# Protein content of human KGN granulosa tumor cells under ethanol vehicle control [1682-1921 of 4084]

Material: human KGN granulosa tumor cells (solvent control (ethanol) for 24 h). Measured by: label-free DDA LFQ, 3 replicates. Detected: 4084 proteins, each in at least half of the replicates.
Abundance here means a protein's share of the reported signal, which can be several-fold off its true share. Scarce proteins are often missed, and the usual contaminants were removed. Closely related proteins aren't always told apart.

| Gene | Protein | Abundance (ppm) | Seen in |
| --- | --- | --- | --- |
| COL4A2 | Collagen alpha-2(IV) chain | 59 | 3/3 |
| AFG3L2 | Mitochondrial inner membrane m-AAA protease component AFG3L2 | 59 | 3/3 |
| AKR1B10 | Aldo-keto reductase family 1 member B10 | 59 | 3/3 |
| NPC1 | NPC intracellular cholesterol transporter 1 | 59 | 3/3 |
| GCLM | Glutamate--cysteine ligase regulatory subunit | 59 | 3/3 |
| AIMP2 | Aminoacyl tRNA synthase complex-interacting multifunctional protein 2 | 59 | 3/3 |
| SNTB1 | Beta-1-syntrophin | 59 | 3/3 |
| SMARCA5 | SWI/SNF-related matrix-associated actin-dependent regulator of chromatin subfamily A member 5 | 59 | 3/3 |
| SLC25A4 | ADP/ATP translocase 1 | 59 | 3/3 |
| NAA50 | N-alpha-acetyltransferase 50 | 59 | 3/3 |
| HSD17B11 | Estradiol 17-beta-dehydrogenase 11 | 59 | 3/3 |
| SLC2A1 | Solute carrier family 2, facilitated glucose transporter member 1 | 59 | 3/3 |
| SPCS3 | Signal peptidase complex subunit 3 | 58 | 3/3 |
| PACSIN2 | Protein kinase C and casein kinase substrate in neurons protein 2 | 58 | 3/3 |
| JCAD | Junctional cadherin 5-associated protein | 58 | 3/3 |
| PPP6C | Serine/threonine-protein phosphatase 6 catalytic subunit | 58 | 3/3 |
| THUMPD1 | THUMP domain-containing protein 1 | 58 | 3/3 |
| PPT1 | Palmitoyl-protein thioesterase 1 | 58 | 3/3 |
| NUDT2 | Bis(5'-nucleosyl)-tetraphosphatase [asymmetrical] | 58 | 3/3 |
| SEPTIN8 | Septin-8 | 58 | 3/3 |
| NUP54 | Nucleoporin p54 | 58 | 3/3 |
| NAT10 | RNA cytidine acetyltransferase | 58 | 3/3 |
| ERC1 | ELKS/Rab6-interacting/CAST family member 1 | 58 | 3/3 |
| STXBP3 | Syntaxin-binding protein 3 | 57 | 3/3 |
| PTK2 | Focal adhesion kinase 1 | 57 | 3/3 |
| GOLGA4 | Golgin subfamily A member 4 | 57 | 3/3 |
| ARHGEF7 | Rho guanine nucleotide exchange factor 7 | 57 | 3/3 |
| AMPD2 | AMP deaminase 2 | 57 | 3/3 |
| MRPS22 | Small ribosomal subunit protein mS22 | 57 | 3/3 |
| MAPK3 | Mitogen-activated protein kinase 3 | 57 | 3/3 |
| SSR3 | Translocon-associated protein subunit gamma | 57 | 3/3 |
| DPYSL4 | Dihydropyrimidinase-related protein 4 | 57 | 3/3 |
| WFS1 | Wolframin | 57 | 3/3 |
| CAV2 | Caveolin-2 | 57 | 3/3 |
| ADPRS | ADP-ribosylhydrolase ARH3 | 57 | 3/3 |
| AGL | Glycogen debranching enzyme | 56 | 3/3 |
| DHCR7 | 7-dehydrocholesterol reductase | 56 | 3/3 |
| LIN7C/LIN7A | Protein lin-7 homolog C | 56 | 3/3 |
| WDR77 | Methylosome protein WDR77 | 56 | 3/3 |
| ARL1 | ADP-ribosylation factor-like protein 1 | 56 | 3/3 |
| TSNAX | Translin-associated protein X | 56 | 3/3 |
| CNPY3 | Protein canopy homolog 3 | 56 | 3/3 |
| H3BN98 | 40S ribosomal protein S15a | 56 | 3/3 |
| CPSF7 | Cleavage and polyadenylation specificity factor subunit 7 | 56 | 3/3 |
| TOR1AIP2 | Torsin-1A-interacting protein 2 | 56 | 3/3 |
| PPID | Peptidyl-prolyl cis-trans isomerase D | 56 | 3/3 |
| CPT2 | Carnitine O-palmitoyltransferase 2, mitochondrial | 56 | 3/3 |
| NUP62 | Nuclear pore glycoprotein p62 | 56 | 3/3 |
| PFDN2 | Prefoldin subunit 2 | 56 | 3/3 |
| STAM | Signal transducing adapter molecule 1 | 56 | 3/3 |
| USP47 | Ubiquitin carboxyl-terminal hydrolase 47 | 56 | 3/3 |
| CZIB | CXXC motif containing zinc binding protein | 56 | 3/3 |
| RABGAP1 | Rab GTPase-activating protein 1 | 56 | 3/3 |
| YLPM1 | YLP motif-containing protein 1 | 56 | 3/3 |
| MCM5 | DNA replication licensing factor MCM5 | 55 | 3/3 |
| RUFY1 | RUN and FYVE domain-containing protein 1 | 55 | 3/3 |
| VPS28 | Vacuolar protein sorting-associated protein 28 homolog | 55 | 3/3 |
| NUP160 | Nuclear pore complex protein Nup160 | 55 | 3/3 |
| NDUFS3 | NADH dehydrogenase [ubiquinone] iron-sulfur protein 3, mitochondrial | 55 | 3/3 |
| PDPR | Pyruvate dehydrogenase phosphatase regulatory subunit, mitochondrial | 55 | 3/3 |
| WDR82 | WD repeat-containing protein 82 | 55 | 3/3 |
| ZMPSTE24 | CAAX prenyl protease 1 homolog | 55 | 3/3 |
| PXDN | Peroxidasin homolog | 55 | 3/3 |
| PBXIP1 | Pre-B-cell leukemia transcription factor-interacting protein 1 | 55 | 3/3 |
| CTSL | Procathepsin L | 55 | 3/3 |
| POLR2B | DNA-directed RNA polymerase II subunit RPB2 | 55 | 3/3 |
| ZFR | Zinc finger RNA-binding protein | 54 | 3/3 |
| DNAJC9 | DnaJ homolog subfamily C member 9 | 54 | 3/3 |
| FUBP3 | Far upstream element-binding protein 3 | 54 | 3/3 |
| TAP1 | Antigen peptide transporter 1 | 54 | 3/3 |
| SYNE2 | Nesprin-2 | 54 | 3/3 |
| RNPS1 | RNA-binding protein with serine-rich domain 1 | 54 | 3/3 |
| SF1 | Splicing factor 1 | 54 | 3/3 |
| RDH14 | Retinol dehydrogenase 14 | 54 | 3/3 |
| CCDC6 | Coiled-coil domain-containing protein 6 | 54 | 3/3 |
| PCBD1 | Pterin-4-alpha-carbinolamine dehydratase | 54 | 2/3 |
| HDGFL2 | Hepatoma-derived growth factor-related protein 2 | 54 | 3/3 |
| PFDN5 | Prefoldin subunit 5 | 54 | 3/3 |
| ATP2C1 | Calcium-transporting ATPase type 2C member 1 | 54 | 3/3 |
| CUL4A | Cullin-4A | 54 | 3/3 |
| SAMM50 | Sorting and assembly machinery component 50 homolog | 54 | 3/3 |
| GRB2 | Growth factor receptor-bound protein 2 | 54 | 3/3 |
| RRP12 | RRP12-like protein | 54 | 3/3 |
| ABHD14B | Putative protein-lysine deacylase ABHD14B | 54 | 3/3 |
| TBL1XR1 | F-box-like/WD repeat-containing protein TBL1XR1 | 54 | 3/3 |
| RAPH1 | Ras-associated and pleckstrin homology domains-containing protein 1 | 54 | 3/3 |
| CD276 | CD276 antigen | 54 | 3/3 |
| EIF2B1 | Translation initiation factor eIF2B subunit alpha | 54 | 3/3 |
| UFD1 | Ubiquitin recognition factor in ER-associated degradation protein 1 | 54 | 3/3 |
| FARP1 | FERM, ARHGEF and pleckstrin domain-containing protein 1 | 54 | 3/3 |
| SNRNP40 | U5 small nuclear ribonucleoprotein 40 kDa protein | 54 | 3/3 |
| SLC25A6 | ADP/ATP translocase 3 | 54 | 3/3 |
| SMC4 | Structural maintenance of chromosomes protein 4 | 53 | 3/3 |
| UQCRFS1/UQCRFS1P1 | Cytochrome b-c1 complex subunit Rieske, mitochondrial | 53 | 3/3 |
| HOOK3 | Protein Hook homolog 3 | 53 | 3/3 |
| TRIP11 | Thyroid receptor-interacting protein 11 | 53 | 3/3 |
| SLC12A2 | Solute carrier family 12 member 2 | 53 | 3/3 |
| RAB18 | Ras-related protein Rab-18 | 53 | 3/3 |
| NLN | Neurolysin, mitochondrial | 53 | 3/3 |
| ECI1 | Enoyl-CoA delta isomerase 1, mitochondrial | 53 | 3/3 |
| GNAI3 | Guanine nucleotide-binding protein G(i) subunit alpha-3 | 52 | 3/3 |
| EXOC2 | Exocyst complex component 2 | 52 | 3/3 |
| CD82 | CD82 antigen | 52 | 3/3 |
| PABPN1 | Polyadenylate-binding protein 2 | 52 | 3/3 |
| NDRG1 | Protein NDRG1 | 52 | 3/3 |
| TOMM40 | Mitochondrial import receptor subunit TOM40 homolog | 52 | 3/3 |
| TUBG1/TUBG2 | Tubulin gamma-1 chain | 52 | 3/3 |
| DDT/DDTL | D-dopachrome decarboxylase | 52 | 3/3 |
| PDCD10 | Programmed cell death protein 10 | 52 | 3/3 |
| HINT2 | Adenosine 5'-monophosphoramidase HINT2 | 52 | 3/3 |
| ALDH16A1 | Aldehyde dehydrogenase family 16 member A1 | 52 | 3/3 |
| COL5A2 | Collagen alpha-2(V) chain | 52 | 3/3 |
| HACD3 | Very-long-chain (3R)-3-hydroxyacyl-CoA dehydratase 3 | 52 | 3/3 |
| ISG15 | Ubiquitin-like protein ISG15 | 52 | 3/3 |
| MMUT | Methylmalonyl-CoA mutase, mitochondrial | 52 | 3/3 |
| ETHE1 | Persulfide dioxygenase ETHE1, mitochondrial | 52 | 3/3 |
| PANX1 | Pannexin-1 | 52 | 3/3 |
| MACROH2A2 | Core histone macro-H2A.2 | 52 | 3/3 |
| DNAJC7 | DnaJ homolog subfamily C member 7 | 51 | 3/3 |
| ACY1 | Aminoacylase-1 | 51 | 3/3 |
| NFIC | Nuclear factor 1 C-type | 51 | 3/3 |
| MGST1 | Microsomal glutathione S-transferase 1 | 51 | 3/3 |
| WASHC2A | WASH complex subunit 2A | 51 | 3/3 |
| PMM2 | Phosphomannomutase 2 | 51 | 3/3 |
| NCAPD2 | Condensin complex subunit 1 | 51 | 3/3 |
| NDUFB9 | NADH dehydrogenase [ubiquinone] 1 beta subcomplex subunit 9 | 51 | 3/3 |
| CSK | Tyrosine-protein kinase CSK | 51 | 3/3 |
| SEPHS1 | Selenide, water dikinase 1 | 51 | 3/3 |
| CORO7 | Coronin-7 | 51 | 3/3 |
| NPTN | Neuroplastin | 51 | 3/3 |
| NMI | N-myc-interactor | 51 | 3/3 |
| POLDIP2 | Polymerase delta-interacting protein 2 | 51 | 3/3 |
| TRMT112 | Multifunctional methyltransferase subunit TRM112-like protein | 51 | 3/3 |
| RAC2 | Ras-related C3 botulinum toxin substrate 2 | 51 | 3/3 |
| PKN2 | Serine/threonine-protein kinase N2 | 51 | 3/3 |
| SCCPDH | Saccharopine dehydrogenase-like oxidoreductase | 50 | 3/3 |
| ABHD10 | Palmitoyl-protein thioesterase ABHD10, mitochondrial | 50 | 3/3 |
| TRIP12 | E3 ubiquitin-protein ligase TRIP12 | 50 | 3/3 |
| IST1 | IST1 homolog | 50 | 3/3 |
| VTA1 | Vacuolar protein sorting-associated protein VTA1 homolog | 50 | 3/3 |
| RAB3GAP1 | Rab3 GTPase-activating protein catalytic subunit | 50 | 3/3 |
| NCOA7 | Nuclear receptor coactivator 7 | 50 | 3/3 |
| PSD3 | PH and SEC7 domain-containing protein 3 | 50 | 3/3 |
| EHD4 | EH domain-containing protein 4 | 50 | 3/3 |
| PFDN1 | Prefoldin subunit 1 | 50 | 3/3 |
| RELA | Transcription factor p65 | 50 | 3/3 |
| MSH2 | DNA mismatch repair protein Msh2 | 50 | 3/3 |
| SEL1L | Protein sel-1 homolog 1 | 50 | 3/3 |
| OGT | UDP-N-acetylglucosamine--peptide N-acetylglucosaminyltransferase 110 kDa subunit | 50 | 3/3 |
| C12orf57 | Protein C10 | 50 | 3/3 |
| OAS3 | 2'-5'-oligoadenylate synthase 3 | 50 | 3/3 |
| PPIL1 | Peptidyl-prolyl cis-trans isomerase-like 1 | 50 | 3/3 |
| NDUFAB1 | Acyl carrier protein, mitochondrial | 49 | 3/3 |
| DPP9 | Dipeptidyl peptidase 9 | 49 | 3/3 |
| TMEM109 | Voltage-gated monoatomic cation channel TMEM109 | 49 | 3/3 |
| PDCD11 | Protein RRP5 homolog | 49 | 3/3 |
| GMPPB | Mannose-1-phosphate guanylyltransferase catalytic subunit beta | 49 | 3/3 |
| P3H2 | Prolyl 3-hydroxylase 2 | 49 | 3/3 |
| SF3B5 | Splicing factor 3B subunit 5 | 49 | 3/3 |
| RRM1 | Ribonucleoside-diphosphate reductase large subunit | 49 | 3/3 |
| IRF2BP2 | Interferon regulatory factor 2-binding protein 2 | 49 | 3/3 |
| SGTA | Small glutamine-rich tetratricopeptide repeat-containing protein alpha | 49 | 3/3 |
| ACSS2 | Acetyl-coenzyme A synthetase, cytoplasmic | 49 | 3/3 |
| TMEM263 | Transmembrane protein 263 | 49 | 3/3 |
| AASS | Alpha-aminoadipic semialdehyde synthase, mitochondrial | 48 | 3/3 |
| PTGES2 | Prostaglandin E synthase 2 | 48 | 3/3 |
| RIC8A | Chaperone Ric-8A | 48 | 3/3 |
| ASAP2 | Arf-GAP with SH3 domain, ANK repeat and PH domain-containing protein 2 | 48 | 3/3 |
| USP24 | Ubiquitin carboxyl-terminal hydrolase 24 | 48 | 3/3 |
| NT5DC1 | 5'-nucleotidase domain-containing protein 1 | 48 | 3/3 |
| CLPX | ATP-dependent clpX-like chaperone, mitochondrial | 48 | 3/3 |
| MRPL19 | Large ribosomal subunit protein bL19m | 48 | 3/3 |
| CRAT | Carnitine O-acetyltransferase | 48 | 3/3 |
| AXL | Tyrosine-protein kinase receptor UFO | 48 | 3/3 |
| CD81 | CD81 antigen | 48 | 3/3 |
| DFFA | DNA fragmentation factor subunit alpha | 48 | 3/3 |
| NUDCD1 | NudC domain-containing protein 1 | 48 | 3/3 |
| RRAGC | Ras-related GTP-binding protein C | 48 | 3/3 |
| SERPINB8 | Serpin B8 | 48 | 3/3 |
| CTNNA2 | Catenin alpha-2 | 48 | 3/3 |
| PTCD3 | Small ribosomal subunit protein mS39 | 48 | 3/3 |
| U2SURP | U2 snRNP-associated SURP motif-containing protein | 48 | 3/3 |
| SLC38A2 | Sodium-coupled neutral amino acid symporter 2 | 48 | 3/3 |
| PGAM5 | Serine/threonine-protein phosphatase PGAM5, mitochondrial | 48 | 3/3 |
| CEP170 | Centrosomal protein of 170 kDa | 48 | 3/3 |
| DERA | Deoxyribose-phosphate aldolase | 48 | 3/3 |
| DPP4 | Dipeptidyl peptidase 4 | 48 | 3/3 |
| CHORDC1 | Cysteine and histidine-rich domain-containing protein 1 | 48 | 3/3 |
| FHIP2A | FHF complex subunit HOOK interacting protein 2A | 48 | 3/3 |
| ZNF326 | DBIRD complex subunit ZNF326 | 48 | 3/3 |
| SORD | Sorbitol dehydrogenase | 48 | 3/3 |
| TRIP13 | Pachytene checkpoint protein 2 homolog | 48 | 3/3 |
| CYP51A1 | Lanosterol 14-alpha demethylase | 48 | 3/3 |
| TRIO | Triple functional domain protein | 48 | 3/3 |
| SMG1 | Serine/threonine-protein kinase SMG1 | 47 | 3/3 |
| UBA3 | NEDD8-activating enzyme E1 catalytic subunit | 47 | 3/3 |
| ITPR2 | Inositol 1,4,5-trisphosphate-gated calcium channel ITPR2 | 47 | 3/3 |
| POLR2A | DNA-directed RNA polymerase II subunit RPB1 | 47 | 3/3 |
| PRUNE2 | Protein prune homolog 2 | 47 | 3/3 |
| MPZL1 | Myelin protein zero-like protein 1 | 47 | 3/3 |
| BCAS2 | Pre-mRNA-splicing factor SPF27 | 47 | 3/3 |
| UCHL5 | Ubiquitin carboxyl-terminal hydrolase isozyme L5 | 47 | 3/3 |
| EPS15L1 | Epidermal growth factor receptor substrate 15-like 1 | 47 | 3/3 |
| ARFGAP2 | ADP-ribosylation factor GTPase-activating protein 2 | 47 | 3/3 |
| BCCIP | BRCA2 and CDKN1A-interacting protein | 47 | 3/3 |
| TTN | Titin | 47 | 3/3 |
| MYG1 | MYG1 exonuclease | 47 | 3/3 |
| TBC1D9B | TBC1 domain family member 9B | 47 | 3/3 |
| RRAS2 | Ras-related protein R-Ras2 | 47 | 3/3 |
| SART1 | U4/U6.U5 tri-snRNP-associated protein 1 | 47 | 3/3 |
| DDX23 | Probable ATP-dependent RNA helicase DDX23 | 47 | 3/3 |
| PURB | Transcriptional regulator protein Pur-beta | 47 | 3/3 |
| GMDS | GDP-mannose 4,6 dehydratase | 46 | 3/3 |
| GSPT2 | Eukaryotic peptide chain release factor GTP-binding subunit ERF3B | 46 | 3/3 |
| IFI35 | Interferon-induced 35 kDa protein | 46 | 3/3 |
| LRBA | Lipopolysaccharide-responsive and beige-like anchor protein | 46 | 3/3 |
| GNB4 | Guanine nucleotide-binding protein subunit beta-4 | 46 | 3/3 |
| PLRG1 | Pleiotropic regulator 1 | 46 | 3/3 |
| RNMT | mRNA cap guanine-N(7) methyltransferase | 46 | 3/3 |
| ADD3 | Gamma-adducin | 46 | 3/3 |
| CSTF3 | Cleavage stimulation factor subunit 3 | 46 | 3/3 |
| CTPS2 | CTP synthase 2 | 46 | 3/3 |
| FKBP8 | Peptidyl-prolyl cis-trans isomerase FKBP8 | 46 | 3/3 |
| SNRPC | U1 small nuclear ribonucleoprotein C | 46 | 3/3 |
| SRPK1 | SRSF protein kinase 1 | 46 | 3/3 |
| ACAA1 | 3-ketoacyl-CoA thiolase, peroxisomal | 46 | 3/3 |
| MPST | 3-mercaptopyruvate sulfurtransferase | 46 | 3/3 |
| ME1 | NADP-dependent malic enzyme | 46 | 3/3 |
| RANBP3 | Ran-binding protein 3 | 46 | 3/3 |
| PI4K2A | Phosphatidylinositol 4-kinase type 2-alpha | 46 | 3/3 |
| SKIC2 | Superkiller complex protein 2 | 46 | 3/3 |
| ADK | Adenosine kinase | 46 | 3/3 |
| HDAC2 | Histone deacetylase 2 | 46 | 3/3 |
| UBE2Z | Ubiquitin-conjugating enzyme E2 Z | 46 | 3/3 |
| GYG1 | Glycogenin-1 | 46 | 3/3 |
| SF3A2 | Splicing factor 3A subunit 2 | 46 | 3/3 |
| TBK1 | Serine/threonine-protein kinase TBK1 | 46 | 3/3 |
| LUC7L3 | Luc7-like protein 3 | 46 | 3/3 |
| WDR44 | WD repeat-containing protein 44 | 45 | 3/3 |
| STX5 | Syntaxin-5 | 45 | 3/3 |